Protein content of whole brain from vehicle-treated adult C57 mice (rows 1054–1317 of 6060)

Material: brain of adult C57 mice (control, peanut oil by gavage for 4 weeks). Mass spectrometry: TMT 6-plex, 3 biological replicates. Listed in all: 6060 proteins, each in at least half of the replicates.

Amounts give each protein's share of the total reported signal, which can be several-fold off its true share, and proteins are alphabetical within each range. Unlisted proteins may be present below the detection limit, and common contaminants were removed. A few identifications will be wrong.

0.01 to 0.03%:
  Abcb1a/Abcb1b – ATP-dependent translocase ABCB1
  Abcf2 – ATP-binding cassette sub-family F member 2
  Abi1 – Abl interactor 1
  Ablim1 – Actin-binding LIM protein 1
  Acad9 – Complex I assembly factor ACAD9, mitochondrial
  Acap2 – Arf-GAP with coiled-coil, ANK repeat and PH domain-containing protein 2
  Acot9/Acot10 – Acyl-coenzyme A thioesterase 9, mitochondrial
  Agap3 – Arf-GAP with GTPase, ANK repeat and PH domain-containing protein 3
  Agk – Acylglycerol kinase, mitochondrial
  Ahcyl2 – Putative adenosylhomocysteinase 3
  Ahi1 – Jouberin
  Ahsa1 – Activator of 90 kDa heat shock protein ATPase homolog 1
  Akr1b1 – Aldo-keto reductase family 1 member B1
  Aldh3a2 – Aldehyde dehydrogenase family 3 member A2
  Aldh4a1 – Delta-1-pyrroline-5-carboxylate dehydrogenase, mitochondrial
  Aldh9a1 – 4-trimethylaminobutyraldehyde dehydrogenase
  Anp32a – Acidic leucine-rich nuclear phosphoprotein 32 family member A
  Anxa11 – Annexin A11
  Anxa2 – Annexin A2
  Anxa3 – Annexin A3
  Ap1m1 – AP-1 complex subunit mu-1
  Ap2s1 – AP-2 complex subunit sigma
  Appl2 – DCC-interacting protein 13-beta
  Arcn1 – Coatomer subunit delta
  Arhgap21 – Rho GTPase-activating protein 21
  Arhgap26 – Rho GTPase-activating protein 26
  Arhgap32 – Rho GTPase-activating protein 32
  Arhgap35 – Rho GTPase-activating protein 35
  Arhgef12 – Rho guanine nucleotide exchange factor 12
  Arpc3 – Actin-related protein 2/3 complex subunit 3
  Asap1 – Arf-GAP with SH3 domain, ANK repeat and PH domain-containing protein 1
  Ass1 – Argininosuccinate synthase
  Atp5mf – ATP synthase F(0) complex subunit f, mitochondrial
  Atp9a – Probable phospholipid-transporting ATPase IIA
  Atxn10 – Ataxin-10
  Bcap31 – B-cell receptor-associated protein 31
  Bckdha – 2-oxoisovalerate dehydrogenase subunit alpha, mitochondrial
  Birc6 – Dual E2 ubiquitin-conjugating enzyme/E3 ubiquitin-protein ligase BIRC6
  Blvra – Biliverdin reductase A
  Brsk1 – Serine/threonine-protein kinase BRSK1
  Bsg – Basigin
  Btbd8 – BTB/POZ domain-containing protein 8
  C2cd2l – Phospholipid transfer protein C2CD2L
  Cacnb4 – Voltage-dependent L-type calcium channel subunit beta-4
  Cadps2 – Calcium-dependent secretion activator 2
  Capn1 – Calpain-1 catalytic subunit
  Cars1 – Cysteine--tRNA ligase, cytoplasmic
  Cavin1 – Caveolae-associated protein 1
  Cbr3 – Carbonyl reductase [NADPH] 3
  Cbx3 – Chromobox protein homolog 3
  Ccdc22 – Coiled-coil domain-containing protein 22
  Ccdc6 – Coiled-coil domain-containing protein 6
  Cdc42bpa – Serine/threonine-protein kinase MRCK alpha
  Cend1 – Cell cycle exit and neuronal differentiation protein 1
  Clint1 – Clathrin interactor 1
  Clpp – ATP-dependent Clp protease proteolytic subunit, mitochondrial
  Clu – Clusterin
  Clybl – Citramalyl-CoA lyase, mitochondrial
  Cmas – N-acylneuraminate cytidylyltransferase
  Cndp2 – Cytosolic non-specific dipeptidase
  Copb1 – Coatomer subunit beta
  Coro2b – Coronin-2B
  Cotl1 – Coactosin-like protein
  Cox6b1 – Cytochrome c oxidase subunit 6B1
  Cp – Ceruloplasmin
  Cpne1 – Copine-1
  Csrp1 – Cysteine and glycine-rich protein 1
  Ctsd – Cathepsin D
  Cyc1 – Cytochrome c1, heme protein, mitochondrial
  Cyfip1 – Cytoplasmic FMR1-interacting protein 1
  Daam2 – Disheveled-associated activator of morphogenesis 2
  Dgkz – Diacylglycerol kinase zeta
  Diras2 – GTP-binding protein Di-Ras2
  Dmxl1 – DmX-like protein 1
  Dnaja2 – DnaJ homolog subfamily A member 2
  Dnaja3 – DnaJ homolog subfamily A member 3, mitochondrial
  Dnajc5 – DnaJ homolog subfamily C member 5
  Dock4 – Dedicator of cytokinesis protein 4
  Dock7 – Dedicator of cytokinesis protein 7
  Ehbp1 – EH domain-binding protein 1
  Ehd4 – EH domain-containing protein 4
  Eif2s2 – Eukaryotic translation initiation factor 2 subunit 2
  Eif3b – Eukaryotic translation initiation factor 3 subunit B
  Elmo2 – Engulfment and cell motility protein 2
  Elp1 – Elongator complex protein 1
  Epn1 – Epsin-1
  Eps15 – Epidermal growth factor receptor substrate 15
  Exoc7 – Exocyst complex component 7
  Fah – Fumarylacetoacetase
  Fam98b – Protein FAM98B
  Farp1 – FERM, ARHGEF and pleckstrin domain-containing protein 1
  Farsa – Phenylalanine--tRNA ligase alpha subunit
  Fbxo2 – F-box only protein 2
  Fermt2 – Fermitin family homolog 2
  Fga – Fibrinogen alpha chain
  Fmn2 – Formin-2
  Fmnl2 – Formin-like protein 2
  Fth1 – Ferritin heavy chain
  Fxyd6 – FXYD domain-containing ion transport regulator 6
  Gapvd1 – GTPase-activating protein and VPS9 domain-containing protein 1
  Gas7 – Growth arrest-specific protein 7
  Gatd3 – Glutamine amidotransferase-like class 1 domain-containing protein 3, mitochondrial
  Gdap1 – Ganglioside-induced differentiation-associated protein 1
  Gja1 – Gap junction alpha-1 protein
  Gna11 – Guanine nucleotide-binding protein subunit alpha-11
  Gnal – Guanine nucleotide-binding protein G(olf) subunit alpha
  Gnb5 – Guanine nucleotide-binding protein subunit beta-5
  Gng2 – Guanine nucleotide-binding protein G(I)/G(S)/G(O) subunit gamma-2
  Golga4 – Golgin subfamily A member 4
  Gpd1l – Glycerol-3-phosphate dehydrogenase 1-like protein
  Gpm6a – Neuronal membrane glycoprotein M6-a
  Gpm6b – Neuronal membrane glycoprotein M6-b
  Gps1 – COP9 signalosome complex subunit 1
  Gpsm1 – G-protein-signaling modulator 1
  Grhpr – Glyoxylate reductase/hydroxypyruvate reductase
  Grin2a – Glutamate receptor ionotropic, NMDA 2A
  Grk2 – Beta-adrenergic receptor kinase 1
  Gsk3b – Glycogen synthase kinase-3 beta
  Gspt1 – Eukaryotic peptide chain release factor GTP-binding subunit ERF3A
  H1-0 – Histone H1.0
  Hprt1 – Hypoxanthine-guanine phosphoribosyltransferase
  Hspg2 – Basement membrane-specific heparan sulfate proteoglycan core protein
  Ilf3 – Interleukin enhancer-binding factor 3
  Inpp4a – Inositol polyphosphate-4-phosphatase type I A
  Itgav – Integrin alpha-V
  Itpka – Inositol-trisphosphate 3-kinase A
  Kif3a – Kinesin-like protein KIF3A
  Klc2 – Kinesin light chain 2
  Lgi3 – Leucine-rich repeat LGI family member 3
  Limch1 – LIM and calponin homology domains-containing protein 1
  Lrrc59 – Leucine-rich repeat-containing protein 59
  Luc7l2 – Putative RNA-binding protein Luc7-like 2
  Ly6h – Lymphocyte antigen 6H
  Magi2 – Membrane-associated guanylate kinase, WW and PDZ domain-containing protein 2
  Map1s – Microtubule-associated protein 1S
  Map7d1 – MAP7 domain-containing protein 1
  Mtch2 – Mitochondrial carrier homolog 2
  Mtdh – Protein LYRIC
  Myl12b – Myosin regulatory light chain 12B
  Nampt – Nicotinamide phosphoribosyltransferase
  Ncs1 – Neuronal calcium sensor 1
  Ndrg3 – Protein NDRG3
  Ndrg4 – Protein NDRG4
  Ndufb7 – NADH dehydrogenase [ubiquinone] 1 beta subcomplex subunit 7
  Ndufb8 – NADH dehydrogenase [ubiquinone] 1 beta subcomplex subunit 8, mitochondrial
  Nedd4l – E3 ubiquitin-protein ligase NEDD4-like
  Negr1 – Neuronal growth regulator 1
  Nid2 – Nidogen-2
  Nomo1 – BOS complex subunit NOMO1
  Nploc4 – Nuclear protein localization protein 4 homolog
  Nptxr – Neuronal pentraxin receptor
  Nsfl1c – NSFL1 cofactor p47
  Nt5c3a – Cytosolic 5'-nucleotidase 3A
  Nt5dc3 – 5'-nucleotidase domain-containing protein 3
  Oat – Ornithine aminotransferase, mitochondrial
  Ocrl – Inositol polyphosphate 5-phosphatase OCRL
  Osbp – Oxysterol-binding protein 1
  Osbpl8 – Oxysterol-binding protein-related protein 8
  Oscp1 – Protein OSCP1
  P01864 – Ig gamma-2A chain C region secreted form
  Pak2 – Serine/threonine-protein kinase PAK 2
  Pcp4 – Calmodulin regulator protein PCP4
  Pde10a – cAMP and cAMP-inhibited cGMP 3',5'-cyclic phosphodiesterase 10A
  Pde4d – 3',5'-cyclic-AMP phosphodiesterase 4D
  Pdk1 – [Pyruvate dehydrogenase (acetyl-transferring)] kinase isozyme 1, mitochondrial
  Pdxp – Chronophin
  Penk – Proenkephalin-A
  Pepd – Xaa-Pro dipeptidase
  Pex5l – PEX5-related protein
  Pfkl – ATP-dependent 6-phosphofructokinase, liver type
  Phyhip – Phytanoyl-CoA hydroxylase-interacting protein
  Pitrm1 – Presequence protease, mitochondrial
  Plxnb2 – Plexin-B2
  Ppm1a – Protein phosphatase 1A
  Ppm1e – Protein phosphatase 1E
  Ppp1cb – Serine/threonine-protein phosphatase PP1-beta catalytic subunit
  Ppp2r5e – Serine/threonine-protein phosphatase 2A 56 kDa regulatory subunit epsilon isoform
  Prdx1 – Peroxiredoxin-1
  Prkca – Protein kinase C alpha type
  Prkcsh – Glucosidase 2 subunit beta
  Prmt1 – Protein arginine N-methyltransferase 1
  Psma7 – Proteasome subunit alpha type-7
  Psmd11 – 26S proteasome non-ATPase regulatory subunit 11
  Psmd6 – 26S proteasome non-ATPase regulatory subunit 6
  Psmd8 – 26S proteasome non-ATPase regulatory subunit 8
  Ptpa – Serine/threonine-protein phosphatase 2A activator
  Rab12 – Ras-related protein Rab-12
  Rab3b – Ras-related protein Rab-3B
  Rab5c – Ras-related protein Rab-5C
  Ran – GTP-binding nuclear protein Ran
  Rangap1 – Ran GTPase-activating protein 1
  Rars1 – Arginine--tRNA ligase, cytoplasmic
  Rb1cc1 – RB1-inducible coiled-coil protein 1
  Rcn1 – Reticulocalbin-1
  Robo2 – Roundabout homolog 2
  Rpl10/Rpl10l – Large ribosomal subunit protein uL16
  Rpl12 – Large ribosomal subunit protein uL11
  Rpl13a – Large ribosomal subunit protein uL13
  Rpl15 – Large ribosomal subunit protein eL15
  Rpl3 – Large ribosomal subunit protein uL3
  Rps17 – Small ribosomal subunit protein eS17
  Rps3a – Small ribosomal subunit protein eS1
  Rps6 – Small ribosomal subunit protein eS6
  Rps8 – Small ribosomal subunit protein eS8
  RTRAF – RNA transcription, translation and transport factor protein
  Scai – Protein SCAI
  Sccpdh – Saccharopine dehydrogenase-like oxidoreductase
  Scp2 – Sterol carrier protein 2
  Serpina3k – Serine protease inhibitor A3K
  Set – Protein SET
  Sf3a3 – Splicing factor 3A subunit 3
  Sh3gl1 – Endophilin-A2
  Sh3gl3 – Endophilin-A3
  Sh3kbp1 – SH3 domain-containing kinase-binding protein 1
  Sik3 – Serine/threonine-protein kinase SIK3
  Slc27a4 – Long-chain fatty acid transport protein 4
  Slc2a3 – Solute carrier family 2, facilitated glucose transporter member 3
  Slc30a9 – Proton-coupled zinc antiporter SLC30A9, mitochondrial
  Slc32a1 – Vesicular inhibitory amino acid transporter
  Slc39a10 – Zinc transporter ZIP10
  Snph – Syntaphilin
  Snrnp70 – U1 small nuclear ribonucleoprotein 70 kDa
  Snrpd2 – Small nuclear ribonucleoprotein Sm D2
  Sod2 – Superoxide dismutase [Mn], mitochondrial
  Sorcs2 – VPS10 domain-containing receptor SorCS2
  Sort1 – Sortilin
  Sri – Sorcin
  Srp68 – Signal recognition particle subunit SRP68
  Stoml2 – Stomatin-like protein 2, mitochondrial
  Strap – Serine-threonine kinase receptor-associated protein
  Stx12 – Syntaxin-12
  Sub1 – Activated RNA polymerase II transcriptional coactivator p15
  Sugt1 – Protein SGT1 homolog
  Syt12 – Synaptotagmin-12
  Syt2 – Synaptotagmin-2
  Syt7 – Synaptotagmin-7
  Tbc1d10b – TBC1 domain family member 10B
  Tbcd – Tubulin-specific chaperone D
  Tfrc – Transferrin receptor protein 1
  Tgm2 – Protein-glutamine gamma-glutamyltransferase 2
  Thnsl1 – Threonine synthase-like 1
  Thrap3 – Thyroid hormone receptor-associated protein 3
  Timm13 – Mitochondrial import inner membrane translocase subunit Tim13
  Timm44 – Mitochondrial import inner membrane translocase subunit TIM44
  Tmpo – Lamina-associated polypeptide 2, isoforms beta/delta/epsilon/gamma
  Tpm1 – Tropomyosin alpha-1 chain
  Traf3 – TNF receptor-associated factor 3
  Trim9 – E3 ubiquitin-protein ligase TRIM9
  Twf2 – Twinfilin-2
  Uba6 – Ubiquitin-like modifier-activating enzyme 6
  Ube2n – Ubiquitin-conjugating enzyme E2 N
  Uchl3/Uchl4 – Ubiquitin carboxyl-terminal hydrolase isozyme L3
  Uqcrh – Cytochrome b-c1 complex subunit 6, mitochondrial
  Usp15 – Ubiquitin carboxyl-terminal hydrolase 15
  Usp47 – Ubiquitin carboxyl-terminal hydrolase 47
  Vcpip1 – Deubiquitinating protein VCPIP1
  Vps26b – Vacuolar protein sorting-associated protein 26B
  Vps4a – Vacuolar protein sorting-associated protein 4A
  Vps51 – Vacuolar protein sorting-associated protein 51 homolog
  Vwa5a – von Willebrand factor A domain-containing protein 5A
  Vwa8 – von Willebrand factor A domain-containing protein 8
  Wfs1 – Wolframin
  Wnk1 – Serine/threonine-protein kinase WNK1
  Xpnpep1 – Xaa-Pro aminopeptidase 1